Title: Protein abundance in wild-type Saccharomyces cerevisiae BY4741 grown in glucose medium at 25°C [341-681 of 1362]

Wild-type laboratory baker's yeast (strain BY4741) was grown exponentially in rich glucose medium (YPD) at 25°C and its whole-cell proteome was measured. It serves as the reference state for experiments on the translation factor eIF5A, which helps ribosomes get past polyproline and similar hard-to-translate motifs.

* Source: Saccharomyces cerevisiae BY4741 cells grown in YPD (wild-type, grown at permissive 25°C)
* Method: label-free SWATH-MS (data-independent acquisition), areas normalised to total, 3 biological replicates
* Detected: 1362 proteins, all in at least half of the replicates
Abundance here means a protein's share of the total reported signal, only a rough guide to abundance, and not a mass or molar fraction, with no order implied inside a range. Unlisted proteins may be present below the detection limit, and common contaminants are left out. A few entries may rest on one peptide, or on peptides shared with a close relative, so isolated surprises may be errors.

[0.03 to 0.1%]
* ADE13 Adenylosuccinate lyase [Q05911]
* ADE16 Bifunctional purine biosynthesis protein ADE16 [P54113]
* ADE17 Bifunctional purine biosynthesis protein ADE17 [P38009]
* AHA1 Hsp90 co-chaperone AHA1 [Q12449]
* APA1 Protein APA1 [P16550]
* ARI1 NADPH-dependent aldehyde reductase ARI1 [P53111]
* BGL2 Glucan 1,3-beta-glucosidase [P15703]
* CAR1 Arginase [P00812]
* CBR1 NADH-cytochrome b5 reductase 1 [P38626]
* CCT4 T-complex protein 1 subunit delta [P39078]
* CPR6 Peptidyl-prolyl cis-trans isomerase CPR6 [P53691]
* CPS1 Carboxypeptidase S [P27614]
* DHH1 ATP-dependent RNA helicase DHH1 [P39517]
* ERG2 C-8 sterol isomerase ERG2 [P32352]
* FAA1 Long-chain-fatty-acid--CoA ligase 1 [P30624]
* GRE3 NADPH-dependent aldose reductase GRE3 [P38715]
* HXT3 Low-affinity glucose transporter HXT3 [P32466]
* IDH1 Isocitrate dehydrogenase [NAD] subunit 1, mitochondrial [P28834]
* IMD4 Inosine-5'-monophosphate dehydrogenase 4 [P50094]
* LYS2 L-2-aminoadipate reductase [P07702]
* MDN1 Midasin [Q12019]
* NAT1 N-terminal acetyltransferase A complex subunit NAT1 [P12945]
* NMD3 60S ribosomal export protein NMD3 [P38861]
* NOP56 Nucleolar protein 56 [Q12460]
* NPL3 Serine/arginine (SR)-type shuttling mRNA binding protein NPL3 [Q01560]
* NPT1 Nicotinate phosphoribosyltransferase [P39683]
* NSR1 Nuclear localization sequence-binding protein [P27476]
* NUG1 Nuclear GTP-binding protein NUG1 [P40010]
* PMT2 Dolichyl-phosphate-mannose--protein mannosyltransferase 2 [P31382]
* POL30 Proliferating cell nuclear antigen [P15873]
* PRE5 Proteasome subunit alpha type-6 [P40302]
* RIB4 6,7-dimethyl-8-ribityllumazine synthase [P50861]
* RPA135 DNA-directed RNA polymerase I subunit RPA135 [P22138]
* RPB2 DNA-directed RNA polymerase II subunit RPB2 [P08518]
* RPL13A Large ribosomal subunit protein eL13A [Q12690]
* RPL22A Large ribosomal subunit protein eL22A [P05749]
* RPL4B Large ribosomal subunit protein uL4B [P49626]
* RPL8A Large ribosomal subunit protein eL8A [P17076]
* RPP2B Large ribosomal subunit protein P2B [P02400]
* RPS1A Small ribosomal subunit protein eS1A [P33442]
* RPT2 26S proteasome regulatory subunit 4 homolog [P40327]
* RVB1 RuvB-like protein 1 [Q03940]
* RVB2 RuvB-like protein 2 [Q12464]
* SBA1 Co-chaperone protein SBA1 [P28707]
* SEC13 Protein transport protein SEC13 [Q04491]
* SEC26 Coatomer subunit beta [P41810]
* SEC31 Protein transport protein SEC31 [P38968]
* SEC4 Ras-related protein SEC4 [P07560]
* SFA1 S-(hydroxymethyl)glutathione dehydrogenase [P32771]
* TCP1 T-complex protein 1 subunit alpha [P12612]
* TDH1 Glyceraldehyde-3-phosphate dehydrogenase 1 [P00360]
* THR1 Homoserine kinase [P17423]
* TIF11 Eukaryotic translation initiation factor 1A [P38912]
* TOM70 Mitochondrial import receptor subunit TOM70 [P07213]
* TRP2 Anthranilate synthase component 1 [P00899]
* TRX2 Thioredoxin-2 [P22803]
* WRS1 Tryptophan--tRNA ligase, cytoplasmic [Q12109]
* YGR054W Eukaryotic translation initiation factor 2A [P53235]
* YNL247W Cysteine--tRNA ligase [P53852]
* YPR1 Aldehyde reductase YPR1 [Q12458]

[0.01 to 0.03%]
* AAH1 Adenine deaminase [P53909]
* ABP1 Actin-binding protein [P15891]
* ACO2 Homocitrate dehydratase, mitochondrial [P39533]
* ADE12 Adenylosuccinate synthetase [P80210]
* ADE4 Amidophosphoribosyltransferase [P04046]
* AIM9 Altered inheritance of mitochondria protein 9, mitochondrial [P40053]
* AIP1 Actin-interacting protein 1 [P46680]
* ALD4 Potassium-activated aldehyde dehydrogenase, mitochondrial [P46367]
* ALG9 Alpha-1,2-mannosyltransferase ALG9 [P53868]
* ALO1 D-arabinono-1,4-lactone oxidase [P54783]
* APE1 Vacuolar aminopeptidase 1 [P14904]
* ARA1 D-arabinose dehydrogenase [NAD(P)+] heavy chain [P38115]
* ARC19 Actin-related protein 2/3 complex subunit 4 [P33204]
* ARC35 Actin-related protein 2/3 complex subunit 2 [P53731]
* ARC40 Actin-related protein 2/3 complex subunit 1 [P38328]
* ARE2 Sterol O-acyltransferase 2 [P53629]
* ARF2 ADP-ribosylation factor 2 [P19146]
* ARG1 Argininosuccinate synthase [P22768]
* ARG7 Arginine biosynthesis bifunctional protein ArgJ, mitochondrial [Q04728]
* ARO2 Chorismate synthase ARO2 [P28777]
* ARO3 Phospho-2-dehydro-3-deoxyheptonate aldolase, phenylalanine-inhibited [P14843]
* ARO7 Chorismate mutase [P32178]
* ARO9 Aromatic amino acid aminotransferase 2 [P38840]
* ARP2 Actin-related protein 2 [P32381]
* ARP3 Actin-related protein 3 [P47117]
* ARX1 Probable metalloprotease ARX1 [Q03862]
* BBC1 Myosin tail region-interacting protein MTI1 [P47068]
* BCY1 cAMP-dependent protein kinase regulatory subunit [P07278]
* BDH1 (R,R)-butanediol dehydrogenase [P39714]
* BMH2 Protein BMH2 [P34730]
* BNA1 3-hydroxyanthranilate 3,4-dioxygenase [P47096]
* CAP1 F-actin-capping protein subunit alpha [P28495]
* CBF5 H/ACA ribonucleoprotein complex subunit CBF5 [P33322]
* CCS1 Superoxide dismutase 1 copper chaperone [P40202]
* CDC12 Cell division control protein 12 [P32468]
* CDC3 Cell division control protein 3 [P32457]
* CIT1 Citrate synthase, mitochondrial [P00890]
* COY1 Protein CASP [P34237]
* CPR3 Peptidyl-prolyl cis-trans isomerase C, mitochondrial [P25719]
* CPR5 Peptidyl-prolyl cis-trans isomerase D [P35176]
* CRM1 Exportin-1 [P30822]
* CRP1 Cruciform DNA-recognizing protein 1 [P38845]
* CSE1 Importin alpha re-exporter [P33307]
* DBP5 ATP-dependent RNA helicase DBP5 [P20449]
* DLD3 D-2-hydroxyglutarate--pyruvate transhydrogenase DLD3 [P39976]
* DPH5 Diphthine methyl ester synthase [P32469]
* DRS1 ATP-dependent RNA helicase DRS1 [P32892]
* ECM14 Inactive metallocarboxypeptidase ECM14 [P38836]
* ECM29 Proteasome component ECM29 [P38737]
* EDE1 EH domain-containing and endocytosis protein 1 [P34216]
* EGD1 Nascent polypeptide-associated complex subunit beta-1 [Q02642]
* EMP24 Endosomal protein P24B [P32803]
* EMW1 Essential for maintenance of the cell wall protein 1 [P42842]
* ENP1 Essential nuclear protein 1 [P38333]
* ENT2 Epsin-2 [Q05785]
* ERG1 Squalene epoxidase ERG1 [P32476]
* ERG3 Delta(7)-sterol 5(6)-desaturase ERG3 [P32353]
* ERO1 Endoplasmic oxidoreductin-1 [Q03103]
* ERP1 Protein ERP1 [Q05359]
* ESS1 Peptidyl-prolyl cis-trans isomerase ESS1 [P22696]
* ETT1 Enhancer of translation termination 1 [Q08421]
* FAA4 Long-chain-fatty-acid--CoA ligase 4 [P47912]
* FCY1 Cytosine deaminase [Q12178]
* FES1 Hsp70 nucleotide exchange factor FES1 [P38260]
* FET3 Iron transport multicopper oxidase FET3 [P38993]
* FPR3 Peptidyl-prolyl cis-trans isomerase [P38911]
* FRE1 Ferric/cupric reductase transmembrane component 1 [P32791]
* FSH1 Family of serine hydrolases 1 [P38777]
* FUM1 Fumarate hydratase, mitochondrial [P08417]
* gag-pol Probable RNA-directed RNA polymerase [Q87022]
* GAS5 1,3-beta-glucanosyltransferase GAS5 [Q08193]
* GCD6 Translation initiation factor eIF2B subunit epsilon [P32501]
* GCN20 Protein GCN20 [P43535]
* GDI1 Rab GDP-dissociation inhibitor [P39958]
* GET3 ATPase GET3 [Q12154]
* GPD2 Glycerol-3-phosphate dehydrogenase [NAD(+)] 2, mitochondrial [P41911]
* GPX2 Glutathione peroxidase-like peroxiredoxin 2 [P38143]
* GSF2 Glucose-signaling factor 2 [Q04697]
* GSH1 Glutamate--cysteine ligase [P32477]
* HAS1 ATP-dependent RNA helicase HAS1 [Q03532]
* HEM2 Delta-aminolevulinic acid dehydratase [P05373]
* HIS1 ATP phosphoribosyltransferase [P00498]
* HIS7 Imidazole glycerol phosphate synthase hisHF [P33734]
* HMF1 Protein HMF1 [P40037]
* HNT1 Adenosine 5'-monophosphoramidase HNT1 [Q04344]
* HOG1 Mitogen-activated protein kinase HOG1 [P32485]
* HPT1 Hypoxanthine-guanine phosphoribosyltransferase [Q04178]
* HRP1 Nuclear polyadenylated RNA-binding protein 4 [Q99383]
* HSP10 10 kDa heat shock protein, mitochondrial [P38910]
* HSP26 Heat shock protein 26 [P15992]
* HSP31 Glutathione-independent glyoxalase HSP31 [Q04432]
* HSP78 Heat shock protein 78, mitochondrial [P33416]
* HSP82 ATP-dependent molecular chaperone HSP82 [P02829]
* IDI1 Isopentenyl-diphosphate delta-isomerase [P15496]
* ILV1 Threonine dehydratase, mitochondrial [P00927]
* ILV6 Acetolactate synthase small subunit, mitochondrial [P25605]
* IMD2 Inosine-5'-monophosphate dehydrogenase 2 [P38697]
* IST2 Increased sodium tolerance protein 2 [P38250]
* KGD1 2-oxoglutarate dehydrogenase, mitochondrial [P20967]
* KRE2 Glycolipid 2-alpha-mannosyltransferase [P27809]
* KRE33 RNA cytidine acetyltransferase [P53914]
* LAP2 Leucine aminopeptidase 2 [Q10740]
* LAP3 Cysteine proteinase 1, mitochondrial [Q01532]
* LCB1 Serine palmitoyltransferase 1 [P25045]
* LPD1 Dihydrolipoyl dehydrogenase, mitochondrial [P09624]
* LSB3 LAS seventeen-binding protein 3 [P43603]
* LSC1 Succinate--CoA ligase [ADP-forming] subunit alpha, mitochondrial [P53598]
* LYS12 Homoisocitrate dehydrogenase, mitochondrial [P40495]
* LYS20 Homocitrate synthase, cytosolic isozyme [P48570]
* LYS21 Homocitrate synthase, mitochondrial [Q12122]
* MAE1 NAD-dependent malic enzyme, mitochondrial [P36013]
* MAK21 Ribosome biogenesis protein MAK21 [Q12176]
* MAP1 Methionine aminopeptidase 1 [Q01662]
* MAP2 Methionine aminopeptidase 2 [P38174]
* MBF1 Multiprotein-bridging factor 1 [O14467]
* MCK1 Protein kinase MCK1 [P21965]
* MDH1 Malate dehydrogenase, mitochondrial [P17505]
* MDH3 Malate dehydrogenase, peroxisomal [P32419]
* MET22 3'(2'),5'-bisphosphate nucleotidase [P32179]
* MIS1 C-1-tetrahydrofolate synthase, mitochondrial [P09440]
* MNN11 Probable alpha-1,6-mannosyltransferase MNN11 [P46985]
* MNN2 Alpha-1,2-mannosyltransferase MNN2 [P38069]
* MRI1 Methylthioribose-1-phosphate isomerase [Q06489]
* MRT4 Ribosome assembly factor MRT4 [P33201]
* MTC1 Maintenance of telomere capping protein 1 [P47018]
* MTR4 ATP-dependent RNA helicase DOB1 [P47047]
* NAP1 Nucleosome assembly protein [P25293]
* NCE102 Non-classical export protein 2 [Q12207]
* NIF3 NGG1-interacting factor 3 [P53081]
* NMA111 Pro-apoptotic serine protease NMA111 [P53920]
* NOP2 25S rRNA (cytosine(2870)-C(5))-methyltransferase [P40991]
* NOP7 Pescadillo homolog [P53261]
* NPA3 GPN-loop GTPase 1 [P47122]
* NTH1 Cytosolic neutral trehalase [P32356]
* NUM1 Nuclear migration protein NUM1 [Q00402]
* PDR16 Phosphatidylinositol transfer protein PDR16 [P53860]
* PDX3 Pyridoxamine 5'-phosphate oxidase [P38075]
* PFF1 Vacuolar membrane protease [P38244]
* PGM1 Phosphoglucomutase 1 [P33401]
* PGM2 Phosphoglucomutase 2 [P37012]
* PHB1 Prohibitin-1 [P40961]
* PHB2 Prohibitin-2 [P50085]
* PHO3 Constitutive acid phosphatase [P24031]
* PHO88 SRP-independent targeting protein 3 [P38264]
* PMT1 Dolichyl-phosphate-mannose--protein mannosyltransferase 1 [P33775]
* PMT4 Dolichyl-phosphate-mannose--protein mannosyltransferase 4 [P46971]
* POB3 FACT complex subunit POB3 [Q04636]
* PRE3 Proteasome subunit beta type-1 [P38624]
* PRE6 Proteasome subunit alpha type-4 [P40303]
* PRE7 Proteasome subunit beta type-6 [P23724]
* PRE8 Proteasome subunit alpha type-2 [P23639]
* PRE9 Proteasome subunit alpha type-3 [P23638]
* PRP43 Pre-mRNA-splicing factor ATP-dependent RNA helicase PRP43 [P53131]
* PRS1 Ribose-phosphate pyrophosphokinase 1 [P32895]
* PRS3 Ribose-phosphate pyrophosphokinase 3 [P38689]
* PRS5 Ribose-phosphate pyrophosphokinase 5 [Q12265]
* PRX1 Peroxiredoxin PRX1, mitochondrial [P34227]
* PSE1 Importin subunit beta-3 [P32337]
* PUF6 Pumilio homology domain family member 6 [Q04373]
* PUN1 Protein PUN1 [Q06991]
* PUP3 Proteasome subunit beta type-3 [P25451]
* PUS1 tRNA pseudouridine synthase 1 [Q12211]
* PWP1 Periodic tryptophan protein 1 [P21304]
* QCR2 Cytochrome b-c1 complex subunit 2, mitochondrial [P07257]
* RAD23 UV excision repair protein RAD23 [P32628]
* RBG2 Ribosome-interacting GTPase 2 [P53295]
* RCK2 Serine/threonine-protein kinase RCK2 [P38623]
* REE1 Regulation of enolase protein 1 [P40893]
* RHO3 GTP-binding protein RHO3 [Q00245]
* RIB3 3,4-dihydroxy-2-butanone 4-phosphate synthase [Q99258]
* RKI1 Ribose-5-phosphate isomerase [Q12189]
* RLP7 Ribosome biogenesis protein RLP7 [P40693]
* RNR1 Ribonucleoside-diphosphate reductase large chain 1 [P21524]
* RPA43 DNA-directed RNA polymerase I subunit RPA43 [P46669]
* RPA49 DNA-directed RNA polymerase I subunit RPA49 [Q01080]
* RPC40 DNA-directed RNA polymerases I and III subunit RPAC1 [P07703]
* RPL24B Large ribosomal subunit protein eL24B [P24000]
* RPL31A Large ribosomal subunit protein eL31A [P0C2H8]
* RPL42B Large ribosomal subunit protein eL42B [P0CX28]
* RPL9A Large ribosomal subunit protein uL6A [P05738]
* RPN10 26S proteasome regulatory subunit RPN10 [P38886]
* RPN11 Ubiquitin carboxyl-terminal hydrolase RPN11 [P43588]
* RPN12 26S proteasome regulatory subunit RPN12 [P32496]
* RPN13 26S proteasome regulatory subunit RPN13 [O13563]
* RPN3 26S proteasome regulatory subunit RPN3 [P40016]
* RPN6 26S proteasome regulatory subunit RPN6 [Q12377]
* RPN8 26S proteasome regulatory subunit RPN8 [Q08723]
* RPN9 26S proteasome regulatory subunit RPN9 [Q04062]
* RPS29A Small ribosomal subunit protein uS14A [P41057]
* RPS9B Small ribosomal subunit protein uS4B [P05755]
* RPT1 26S proteasome regulatory subunit 7 homolog [P33299]
* RPT5 26S proteasome regulatory subunit 6A [P33297]
* RRP12 Ribosomal RNA-processing protein 12 [Q12754]
* RSR1 Ras-related protein RSR1 [P13856]
* SAM1 S-adenosylmethionine synthase 1 [P10659]
* SAM4 Homocysteine S-methyltransferase 2 [Q08985]
* SCL1 Proteasome subunit alpha type-1 [P21243]
* SCS2 Vesicle-associated membrane protein-associated protein SCS2 [P40075]
* SEC17 Alpha-soluble NSF attachment protein [P32602]
* SEC18 Vesicular-fusion protein SEC18 [P18759]
* SEC61 Protein transport protein SEC61 [P32915]
* SEC63 Protein translocation protein SEC63 [P14906]
* SEC7 ADP-ribosylation factor guanine nucleotide-exchange factor SEC7 [P11075]
* SFM1 Protein arginine N-methyltransferase SFM1 [Q12314]
* SIS1 Protein SIS1 [P25294]
* SNF1 Carbon catabolite-derepressing protein kinase [P06782]
* SNU13 13 kDa ribonucleoprotein-associated protein [P39990]
* SOD2 Superoxide dismutase [Mn], mitochondrial [P00447]
* SOL3 6-phosphogluconolactonase 3 [P38858]
* SPT5 Transcription elongation factor SPT5 [P27692]
* SPT6 Transcription elongation factor SPT6 [P23615]
* SRO9 RNA-binding protein SRO9 [P25567]
* SRP1 Importin subunit alpha [Q02821]
* SRP54 Signal recognition particle subunit SRP54 [P20424]
* SRV2 Adenylyl cyclase-associated protein [P17555]
* SSD1 Protein SSD1 [P24276]
* SSH1 Sec sixty-one protein homolog [P38353]
* STE24 CAAX prenyl protease 1 [P47154]
* STT3 Dolichyl-diphosphooligosaccharide--protein glycosyltransferase subunit STT3 [P39007]
* SUP35 Eukaryotic peptide chain release factor GTP-binding subunit [P05453]
* SVF1 Ceramide-binding protein SVF1 [Q05515]
* SXM1 Importin beta SMX1 [Q04175]
* TCB1 Tricalbin-1 [Q12466]
* TCB2 Tricalbin-2 [P48231]
* TCB3 Tricalbin-3 [Q03640]
* TIF34 Eukaryotic translation initiation factor 3 subunit I [P40217]
* TIF35 Eukaryotic translation initiation factor 3 subunit G [Q04067]
* TIF6 Eukaryotic translation initiation factor 6 [Q12522]
* TMA108 Protein TMA108 [P40462]
* TMA20 Translation machinery-associated protein 20 [P89886]
* TOM1 E3 ubiquitin-protein ligase TOM1 [Q03280]
* TOM22 Mitochondrial import receptor subunit TOM22 [P49334]
* TOM40 Mitochondrial import receptor subunit TOM40 [P23644]
* TPD3 Protein phosphatase PP2A regulatory subunit A [P31383]
* TPS2 Trehalose-phosphatase [P31688]
* TSL1 Trehalose synthase complex regulatory subunit TSL1 [P38427]
* TUB1 Tubulin alpha-1 chain [P09733]
* TUM1 Thiosulfate sulfurtransferase TUM1 [Q08686]
* TUP1 General transcriptional corepressor TUP1 [P16649]
* TY1B-PL Transposon Ty1-PL Gag-Pol polyprotein [Q12414]
* UBC1 Ubiquitin-conjugating enzyme E2 1 [P21734]
* UBP3 Ubiquitin carboxyl-terminal hydrolase 3 [Q01477]
* URA1 Dihydroorotate dehydrogenase (fumarate) [P28272]
* URA6 Uridylate kinase [P15700]
* UTP10 U3 small nucleolar RNA-associated protein 10 [P42945]
* UTP22 U3 small nucleolar RNA-associated protein 22 [P53254]
* UTR2 Congo red hypersensitive protein 2 [P32623]
* VAC8 Vacuolar protein 8 [P39968]
* VMA13 V-type proton ATPase subunit H [P41807]
* VMA3 V-type proton ATPase subunit c [P25515]
* VMA8 V-type proton ATPase subunit D [P32610]
* VPS21 Vacuolar protein sorting-associated protein 21 [P36017]
* VPS74 Vacuolar protein sorting-associated protein 74 [Q06385]
* VTC2 Vacuolar transporter chaperone complex subunit 2 [P43585]
* WBP1 Dolichyl-diphosphooligosaccharide--protein glycosyltransferase subunit WBP1 [P33767]
* YBL036C Pyridoxal phosphate homeostasis protein [P38197]
* YBT1 ATP-dependent bile acid permease [P32386]
* YCF1 Metal resistance protein YCF1 [P39109]
* YCP4 Flavoprotein-like protein YCP4 [P25349]
* YGL242C Ankyrin repeat-containing protein YGL242C [P53066]
* YIP3 Prenylated Rab acceptor 1 [P53633]
* YJL055W LOG family protein YJL055W [P47044]
* YKL033W-A Probable pseudouridine-5'-phosphatase YKL033W-A [Q86ZR7]
* YKR018C IML2-like protein YKR018C [P36114]
* YLR179C Uncharacterized protein YLR179C [Q06252]
* YLR413W Cell membrane protein YLR413W [Q06689]
* YMR027W Damage-control phosphatase YMR027W [Q04371]
* YMR315W Uncharacterized protein YMR315W [Q04869]
* YNL108C Uncharacterized protein YNL108C [P53929]
* YNR021W UPF0674 endoplasmic reticulum membrane protein YNR021W [P53723]
* YPT31 GTP-binding protein YPT31/YPT8 [P38555]
* YPT52 GTP-binding protein YPT52 [P36018]
* YPT7 Ypt/Rab-type GTPase YPT7 [P32939]
* YRA1 RNA annealing protein YRA1 [Q12159]
* YRB1 Ran-specific GTPase-activating protein 1 [P41920]

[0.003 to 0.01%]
* HAM1 Inosine triphosphate pyrophosphatase [P47119]
* KTR3 Probable mannosyltransferase KTR3 [P38130]
* NIC96 Nucleoporin NIC96 [P34077]
* RPE1 Ribulose-phosphate 3-epimerase [P46969]
* SLC1 1-acyl-sn-glycerol-3-phosphate acyltransferase [P33333]
* VPS13 Intermembrane lipid transfer protein VPS13 [Q07878]